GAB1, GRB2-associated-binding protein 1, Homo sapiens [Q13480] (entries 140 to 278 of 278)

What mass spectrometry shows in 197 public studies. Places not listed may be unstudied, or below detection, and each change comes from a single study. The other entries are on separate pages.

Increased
  ALKAL2 with lorlatinib vs ALKAL2 alone, 24 h — human NB1 neuroblastoma cells — 1.5-fold (n=2)
  DOT1L inhibitor plus EZH2 inhibitor vs DMSO — human OCI-Ly8 diffuse large B cell lymphoma cells — 1.8-fold (n=4)
  RMC-7977 (168 h) vs DMSO — human PANC-1 pancreatic cancer cells — quantified only in RASi 168 h (n=3)
  day 59 duct-like organoids vs day 13 pancreatic progenitors — pancreatic cells differentiated in vitro from human embryonic stem cell line HUES8 — 1.9-fold (n=3)
  day 3 vs day 0 of neuronal induction, 2D culture — human ReNcell neural stem cells differentiated into neurons — 2.3-fold (n=2)
  day 8 vs day 0 of neuronal induction, 2D culture — human ReNcell neural stem cells differentiated into neurons — 3.2-fold (n=2)
  day 18 vs day 0 of neuronal induction, 2D culture — human ReNcell neural stem cells differentiated into neurons — 2-fold (n=2)
  day 3 vs day 0 of neuronal induction, 3D culture — human ReNcell neural stem cells differentiated into neurons — 1.5-fold (n=2)

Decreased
  adrenocortical tumour vs normal adrenal tissue — adrenal gland tissue from children — 2.4-fold (n=32)
  hypoxia (1% O2, 1 week) vs normoxia (21% O2) — human HEK293 wild-type cells — 1.8-fold (n=3)
  MG132 vs DMSO in complete medium — human HEK293T cells — 1.6-fold (n=4)
  MG132 vs DMSO in cysteine-free medium — human HEK293T cells — 2-fold (n=4)
  JC polyomavirus infection (day 14) vs mock infection — small extracellular vesicles from the supernatant of human iPSC-derived astrocytes — 1.8-fold (n=4)
  JC polyomavirus infection (day 21) vs mock infection — small extracellular vesicles from the supernatant of human iPSC-derived astrocytes — 1.9-fold (n=4)
  JC polyomavirus infection (day 28) vs mock infection — small extracellular vesicles from the supernatant of human iPSC-derived astrocytes — 2.3-fold (n=4)
  TNFα and IL-1β stimulation (14 days) vs unstimulated — small extracellular vesicles from the supernatant of human iPSC-derived astrocytes — 2.1-fold (n=5)
  day 5 vs day 3 of doxycycline-induced NGN3 differentiation — human NGN3-inducible iPSC-derived neurons (NGN3m line) differentiated in culture — quantified only in Day 3 (n=3)
  day 7 of differentiation vs day 0 iPSCs — human Ff-I01 iPSCs differentiated into hepatocyte-like cells in 2D culture — 1.7-fold (n=3)
  erdafitinib-resistant vs parental — human JMSU1 bladder cancer cells — 2.4-fold (n=3)
  chronic BRAF-inhibitor resistant vs parental, both DMSO-treated — human K029A melanoma cells — 1.8-fold (n=3)
  PUM2 siRNA vs non-targeting siRNA — human KGN granulosa tumor cells — 1.7-fold (n=3)
  100 nM crenolanib vs DMSO control — extracellular vesicles secreted by human MOLM-14 acute myeloid leukemia cells — 3.3-fold (n=3)
  10 nM crenolanib plus 50 nM HPI-1 vs DMSO control — extracellular vesicles secreted by human MOLM-14 acute myeloid leukemia cells — 3.1-fold (n=3)
  DOT1L inhibitor plus EZH2 inhibitor vs DMSO — human OCI-Ly18 diffuse large B cell lymphoma cells — 1.5-fold (n=4)
  12 h after enzymatic dissociation vs undissociated monolayer — human induced pluripotent stem cell-derived retinal pigment epithelium monolayers — 1.3-fold (n=3)
  48 h after enzymatic dissociation vs undissociated monolayer — human induced pluripotent stem cell-derived retinal pigment epithelium monolayers — 1.8-fold (n=3)
  differentiated vs undifferentiated, wild type — human SH-SY5Y neuroblastoma cells — 1.9-fold (n=3)
  temozolomide for 21 days vs untreated — human U251 glioblastoma cells under continuous temozolomide treatment — 1.8-fold (n=5)
  fibroid vs myometrium — uterine fibroid tissue from women undergoing surgery vs uterine myometrium tissue from women undergoing surgery for uterine fibroids — 1.4-fold (n=39)

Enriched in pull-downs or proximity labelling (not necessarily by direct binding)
  Kir2.1 wild-type BioID vs transmembrane control BioID — BirA*-FLAG bait BioID streptavidin pull-downs from human Flp-In T-REx 293 cells — 4.2-fold (n=3)
  AXL-BirA-HA pull-down vs BirA-HA alone, both not stimulated — BioID streptavidin pull-downs from human HEK293 cells — quantified only in AXL bait (n=3)
  AXL-BirA-HA pull-down vs BirA-HA alone, both stimulated with GAS6 — BioID streptavidin pull-downs from human HEK293 cells — quantified only in AXL bait GAS6 (n=3)
  EPHB6-BirA*-FLAG pull-down vs YFP-BirA*-FLAG control — streptavidin pull-downs from human Flp-In T-REx HEK293 cells expressing BirA* fusion proteins, treated with tetracycline and biotin — 7-fold (n=3)
  TurboID-CFTR WT pull-down vs non-transfected cells — streptavidin pull-downs of biotinylated proteins from human HEK293 cells — quantified only in TurboID-CFTR WT (n=4)
  LYN-miniTurbo pull-down vs GFP-miniTurbo, both DMSO — streptavidin pull-downs of miniTurbo proximity labelling in human Flp-In T-REx 293 cells — 8.4-fold (n=3)
  miniTurbo-CSNK1G1 (30 min biotin) vs miniTurbo-V5 alone (60 min biotin) — streptavidin pull-downs from human HEK293T cells — quantified only in CK1γ1 bait (n=3)
  miniTurbo-CSNK1G3 (30 min biotin) vs miniTurbo-V5 alone (60 min biotin) — streptavidin pull-downs from human HEK293T cells — quantified only in CK1γ3 bait (n=3)
  EPHA2-BirA*-FLAG BioID vs YFP-BirA*-FLAG control — streptavidin pull-downs from human HEK293 T-REx cells expressing BirA*-FLAG fusions, induced with tetracycline and treated with biotin — 6.7-fold (n=3)

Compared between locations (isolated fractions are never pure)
  isolated cerebral vessels vs bulk cortical tissue — cortical brain tissue of healthy adult humans — 4.8-fold lower (n=4)
  hSYN1::dTomato+ neurons vs SOX2::EGFP+ progenitors at day 120 — Homo sapiens — 2.3-fold lower (n=3)

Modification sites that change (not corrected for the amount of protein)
  S209 phosphorylation (Q13480): 30 min anti-IgM stimulation vs unstimulated, both with DMSO solvent — human BL-2 Burkitt lymphoma cells — 4.7-fold higher (n=2)
  S244 phosphorylation (Q13480): 10% serum (10 min) vs untreated — human cardiac myocytes (HCM) in culture — 5.7-fold higher (n=4)
  S251 phosphorylation (Q13480): 30 min anti-IgM stimulation vs unstimulated, both with DMSO solvent — human BL-2 Burkitt lymphoma cells — 1.6-fold higher (n=2)
  S253 phosphorylation (Q13480): 10% serum (10 min) vs untreated — human BT-474 cells — 5.7-fold lower (n=4)
  S253 phosphorylation (Q13480): 10% serum (10 min) vs untreated — human cardiac myocytes (HCM) in culture — 1.9-fold lower (n=4)
  S253 phosphorylation (Q13480): 10% serum (10 min) vs untreated — human DLD-1 cells — 3.3-fold lower (n=4)
  S253 phosphorylation (Q13480): 10% serum (10 min) vs untreated — human HaCaT cells — 3.3-fold lower (n=4)
  S253 phosphorylation (Q13480): 10% serum (10 min) vs untreated — human ML-1 cells — 32-fold lower (n=4)
  S266 phosphorylation (Q13480): hypoxia and glucose deprivation vs normoxia and glucose-replete — human 5637 bladder cancer cells — 1.9-fold higher (n=3)
  S266 phosphorylation (Q13480): erdafitinib-resistant vs parental — human JMSU1 bladder cancer cells — 6.6-fold lower (n=3)
  S266 phosphorylation (Q13480): MRTX1257 (24 h) vs DMSO — human MIA PaCa-2 pancreatic cancer cells — 1.4-fold higher (n=4)
  S266 phosphorylation (Q13480): IGF-1 (10 nM, 15 min) vs unstimulated — human SH-SY5Y neuroblastoma cells, serum-starved for 4 h — 1.5-fold higher (n=6)
  S266 phosphorylation (Q13480): 1Ins analog (10 nM, 15 min) vs unstimulated — human SH-SY5Y neuroblastoma cells, serum-starved for 4 h — 1.5-fold higher (n=6)
  S266 phosphorylation (Q13480): 8 days vs 0 min of differentiation — human pluripotent stem cells differentiating into cerebral organoids — 1.7-fold higher (n=4)
  S266 phosphorylation (Q13480): trametinib (1 µM, 2 h) vs DMSO — human WM239a melanoma cells stably expressing BRAF V600E — 3.3-fold lower (n=4)
  S274 phosphorylation (Q13480): 10% serum (10 min) vs untreated — human HaCaT cells — 6-fold higher (n=4)
  S355 phosphorylation (Q13480): 30 min anti-IgM stimulation vs unstimulated, both with DMSO solvent — human BL-2 Burkitt lymphoma cells — 1.4-fold higher (n=2)
  S367 phosphorylation (Q13480): 30 min anti-IgM stimulation vs unstimulated, both with DMSO solvent — human BL-2 Burkitt lymphoma cells — 1.6-fold higher (n=2)
  S381 phosphorylation (Q13480): 30 min anti-IgM stimulation vs unstimulated, both with DMSO solvent — human BL-2 Burkitt lymphoma cells — 1.4-fold lower (n=2)
  S381 phosphorylation (Q13480): 10% serum (10 min) vs untreated — human cardiac myocytes (HCM) in culture — 43-fold lower (n=4)
  S381 phosphorylation (Q13480): 10% serum (10 min) vs untreated — human DLD-1 cells — 1.9-fold lower (n=4)
  S381 phosphorylation (Q13480): 10% serum (10 min) vs untreated — human ML-1 cells — 2-fold lower (n=4)
  S381 phosphorylation (Q13480): DYRK1B-SFB overexpression (doxycycline, 36 h) vs DYRK1B control line — human RPE1 epithelial cells — 4.2-fold lower (n=2)
  S389 phosphorylation (Q13480): 10% serum (10 min) vs untreated — human BT-474 cells — 1.9-fold higher (n=4)
  S389 phosphorylation (Q13480): 10% serum (10 min) vs untreated — human DLD-1 cells — 3-fold higher (n=4)
  S389 phosphorylation (Q13480): orthochromatic stage vs polychromatophilic stage — FACS-sorted erythroid cells from in vitro differentiation of human CD34+ hematopoietic stem and progenitor cells — 1.9-fold higher (n=4)
  S389 phosphorylation (Q13480): 10% serum (10 min) vs untreated — human HaCaT cells — 7.7-fold higher (n=4)
  S389 phosphorylation (Q13480): 1Ins analog (10 nM, 15 min) vs unstimulated — human SH-SY5Y neuroblastoma cells, serum-starved for 4 h — quantified only in 1Ins analog (n=6)
  S389 phosphorylation (Q13480): 8 days vs 0 min of differentiation — human pluripotent stem cells differentiating into cerebral organoids — 2.1-fold higher (n=4)
  S401 phosphorylation (Q13480): 10% serum (10 min) vs untreated — human ML-1 cells — 5.3-fold lower (n=4)
  S402 phosphorylation (Q13480): 10% serum (10 min) vs untreated — human cardiac myocytes (HCM) in culture — 1.9-fold lower (n=4)
  S402 phosphorylation (Q13480): 10% serum (10 min) vs untreated — human DLD-1 cells — 8.3-fold lower (n=4)
  S402 phosphorylation (Q13480): 10% serum (10 min) vs untreated — human ML-1 cells — 12-fold lower (n=4)
  S419 phosphorylation (Q13480): 30 min anti-IgM stimulation vs unstimulated, both with DMSO solvent — human BL-2 Burkitt lymphoma cells — 1.7-fold higher (n=2)
  S419 phosphorylation (Q13480): FGF4 (1 h) vs untreated — human MCF-7 breast cancer cells — 3.1-fold higher (n=3)
  S419 phosphorylation (Q13480): brigatinib (2.5 µM, 1 h) vs untreated — human OVCAR-8 ovarian cancer cells — 1.7-fold lower (n=3)
  S419 phosphorylation (Q13480): brigatinib (2.5 µM, 24 h) vs untreated — human OVCAR-8 ovarian cancer cells — 1.7-fold lower (n=3)
  S419 phosphorylation (Q13480): 2 µM rosiglitazone vs solvent control — differentiated human SGBS adipocytes at day 12 — 1.8-fold lower (n=4)
  S454 phosphorylation (Q13480): 10% serum (10 min) vs untreated — human ML-1 cells — 1.8-fold lower (n=4)
  S551 phosphorylation (Q13480): 10% serum (10 min) vs untreated — human BT-474 cells — 1.6-fold higher (n=4)
  S551 phosphorylation (Q13480): 10% serum (10 min) vs untreated — human DLD-1 cells — 2.8-fold higher (n=4)
  S551 phosphorylation (Q13480): MRTX1257 (24 h) vs DMSO — human NCI-H358 lung cancer cells — 1.4-fold lower (n=4)
  S551 phosphorylation (Q13480): 10% serum (10 min) vs untreated — human HaCaT cells — 4.7-fold higher (n=4)
  S551 phosphorylation (Q13480): advanced heart failure vs non-failing control — left ventricle myocardium of adult humans — 1.9-fold higher (n=8)
  S551 phosphorylation (Q13480): 10% serum (10 min) vs untreated — human HepG2 cells — 3.1-fold higher (n=4)
  S551 phosphorylation (Q13480): FGF4 (1 h) vs untreated — human MCF-7 breast cancer cells — 6.8-fold higher (n=3)
  S551 phosphorylation (Q13480): 18 nM carfilzomib (24 h) vs DMSO — human MM.1S multiple myeloma cells — 4.5-fold higher (n=3)
  S551 phosphorylation (Q13480): vvDD-IL2 vaccinia virus infection vs mock — human PANC-1 pancreatic carcinoma cells — 1.9-fold higher (n=4)
  S551 phosphorylation (Q13480): SCF (8 min) vs untreated — human skin-derived mast cells cultured from skin — quantified only in SCF 8 min (n=3)
  S551 phosphorylation (Q13480): hypoxia and glucose deprivation vs normoxia and glucose-replete — human T24 bladder cancer cells — 2.5-fold lower (n=3)
  S561 phosphorylation (Q13480): 30 min anti-IgM stimulation vs unstimulated, both with DMSO solvent — human BL-2 Burkitt lymphoma cells — 1.9-fold higher (n=2)
  S637 phosphorylation (Q13480): 10% serum (10 min) vs untreated — human cardiac myocytes (HCM) in culture — 7.4-fold higher (n=4)
  S648 phosphorylation (Q13480): 30 min anti-IgM stimulation vs unstimulated, both with DMSO solvent — human BL-2 Burkitt lymphoma cells — 1.6-fold lower (n=2)
  S651 phosphorylation (Q13480): 10% serum (10 min) vs untreated — human BT-474 cells — 4.2-fold lower (n=4)
  S683 phosphorylation (Q13480): 30 min anti-IgM stimulation vs unstimulated, both with DMSO solvent — human BL-2 Burkitt lymphoma cells — 2-fold higher (n=2)
  S683 phosphorylation (Q13480): 10% serum (10 min) vs untreated — human DLD-1 cells — 2.4-fold higher (n=4)
  S683 phosphorylation (Q13480): 10% serum (10 min) vs untreated — human HaCaT cells — 3.6-fold higher (n=4)
  S683 phosphorylation (Q13480): brigatinib (2.5 µM, 1 h) vs untreated — human OVCAR-8 ovarian cancer cells — 4.6-fold lower (n=3)
  S683 phosphorylation (Q13480): brigatinib (2.5 µM, 24 h) vs untreated — human OVCAR-8 ovarian cancer cells — 6.8-fold lower (n=3)
  S683 phosphorylation (Q13480): DYRK1B-SFB overexpression (doxycycline, 36 h) vs DYRK1B control line — human RPE1 epithelial cells — 2.8-fold higher (n=2)
  T312 phosphorylation (Q13480): 10% serum (10 min) vs untreated — human cardiac myocytes (HCM) in culture — 4.9-fold higher (n=4)
  T387 phosphorylation (Q13480): 30 min anti-IgM stimulation vs unstimulated, both with DMSO solvent — human BL-2 Burkitt lymphoma cells — 1.9-fold higher (n=2)
  T387 phosphorylation (Q13480): 1Ins analog (10 nM, 15 min) vs unstimulated — human SH-SY5Y neuroblastoma cells, serum-starved for 4 h — 4.1-fold higher (n=6)
  T503 phosphorylation (Q13480): 30 min anti-IgM stimulation vs unstimulated, both with DMSO solvent — human BL-2 Burkitt lymphoma cells — 1.4-fold higher (n=2)
  T638 phosphorylation (Q13480): 10% serum (10 min) vs untreated — human DLD-1 cells — 23-fold lower (n=4)
  T684 phosphorylation (Q13480): 30 min anti-IgM stimulation vs unstimulated, both with DMSO solvent — human BL-2 Burkitt lymphoma cells — 3-fold lower (n=2)
  Y259 phosphorylation (Q13480): 30 min anti-IgM stimulation vs unstimulated, both with DMSO solvent — human BL-2 Burkitt lymphoma cells — 1.6-fold higher (n=2)
  Y259 phosphorylation (Q13480): 10% serum (10 min) vs untreated — human BT-474 cells — 2.2-fold higher (n=4)
  Y259 phosphorylation (Q13480): 10% serum (10 min) vs untreated — human HaCaT cells — 14-fold higher (n=4)
  Y259 tyrosine phosphorylation (Q13480): CSK inhibitor (120 min) vs DMSO — human HBL1 B-cell lymphoma cells — 3.7-fold lower (n=3)
  Y259 phosphorylation (Q13480): 10% serum (10 min) vs untreated — human HepG2 cells — 27-fold higher (n=4)
  Y259 phosphorylation (Q13480): 10% serum (10 min) vs untreated — human ML-1 cells — 17-fold higher (n=4)
  Y406 phosphorylation (Q13480): 30 min anti-IgM stimulation vs unstimulated, both with DMSO solvent — human BL-2 Burkitt lymphoma cells — 2.5-fold higher (n=2)
  Y447 phosphorylation (Q13480): 10% serum (10 min) vs untreated — human cardiac myocytes (HCM) in culture — 6.5-fold lower (n=4)
  Y627 phosphotyrosine (Q13480): CRP-XL (10 µg/ml, 5 min) vs resting — washed blood platelets from healthy adult volunteers — 3.1-fold higher (n=5)
  Y627 phosphorylation (Q13480): 10% serum (10 min) vs untreated — human HaCaT cells — 16-fold higher (n=4)
  Y627 phosphorylation (Q13480): erdafitinib-resistant vs parental — human JMSU1 bladder cancer cells — 3.3-fold lower (n=3)
  Y627 phosphorylation (Q13480): imatinib vs untreated in K562 — human K562 chronic myeloid leukemia cells and their imatinib-resistant derivative ImR — 4.5-fold lower (n=4)
  Y627 phosphorylation (Q13480): brigatinib (2.5 µM, 1 h) vs untreated — human OVCAR-8 ovarian cancer cells — 2-fold lower (n=3)
  Y627 phosphotyrosine (Q13480): BTK L528W vs wild-type BTK, both DMSO-treated — human TMD8 lymphoma cells expressing BTK — 1.5-fold lower (n=2)
  Y627 phosphotyrosine (Q13480): pirtobrutinib vs DMSO in wild-type BTK cells — human TMD8 lymphoma cells expressing BTK — 2.5-fold higher (n=2)
  Y627 phosphotyrosine (Q13480): pirtobrutinib vs DMSO in BTK L528W cells — human TMD8 lymphoma cells expressing BTK — 2-fold higher (n=3)
  Y659 phosphorylation (Q13480): RICTOR shRNA vs scrambled shRNA, both not irradiated — human ACHN kidney cancer cells with RICTOR shRNA vs human ACHN kidney cancer cells with scrambled shRNA — 2.8-fold lower (n=4)
  Y659 phosphorylation (Q13480): 30 min anti-IgM stimulation vs unstimulated, both with DMSO solvent — human BL-2 Burkitt lymphoma cells — 3.6-fold higher (n=2)
  Y659 phosphorylation (Q13480): 10% serum (10 min) vs untreated — human DLD-1 cells — 4.5-fold higher (n=4)
  Y659 tyrosine phosphorylation (Q13480): CSK inhibitor (15 min) vs DMSO — human DOHH2 B-cell lymphoma cells — 6.1-fold higher (n=3)
  Y659 phosphorylation (Q13480): 10% serum (10 min) vs untreated — human HaCaT cells — 15-fold higher (n=4)
  Y659 tyrosine phosphorylation (Q13480): CSK inhibitor (15 min) vs DMSO — human HBL1 B-cell lymphoma cells — 1.6-fold higher (n=3)
  Y659 tyrosine phosphorylation (Q13480): CSK inhibitor (120 min) vs DMSO — human HBL1 B-cell lymphoma cells — 2.5-fold lower (n=3)
  Y659 phosphorylation (Q13480): 10% serum (10 min) vs untreated — human HepG2 cells — 98-fold higher (n=4)
  Y659 phosphorylation (Q13480): imatinib vs untreated in K562 — human K562 chronic myeloid leukemia cells and their imatinib-resistant derivative ImR — 3.6-fold lower (n=4)
  Y659 phosphorylation (Q13480): PIM3 overexpression vs control — human liver cancer cells — 2.7-fold lower (n=3)
  Y659 phosphorylation (Q13480): regorafenib, erlotinib and GDC-0994 combination vs vehicle — human LS174T colorectal carcinoma cells — 9.2-fold lower (n=2)
  Y659 phosphorylation (Q13480): 10% serum (10 min) vs untreated — human ML-1 cells — 11-fold higher (n=4)
  Y659 phosphorylation (Q13480): brigatinib (2.5 µM, 1 h) vs untreated — human OVCAR-8 ovarian cancer cells — 1.8-fold lower (n=3)
  Y659 phosphorylation (Q13480): kinase-dead DYRK1A(K188R)-SFB vs wild-type DYRK1A-SFB overexpression — human RPE-1 retinal pigment epithelial cells — 2.3-fold higher (n=4)
  Y659 phosphotyrosine (Q13480): pirtobrutinib vs DMSO in wild-type BTK cells — human TMD8 lymphoma cells expressing BTK — 2.5-fold higher (n=2)
  Y659 phosphotyrosine (Q13480): pirtobrutinib vs DMSO in BTK L528W cells — human TMD8 lymphoma cells expressing BTK — 1.7-fold higher (n=3)
  Y659 tyrosine phosphorylation (Q13480): CSK inhibitor (15 min) vs DMSO — human TMD8 B-cell lymphoma cells — 6.8-fold higher (n=3)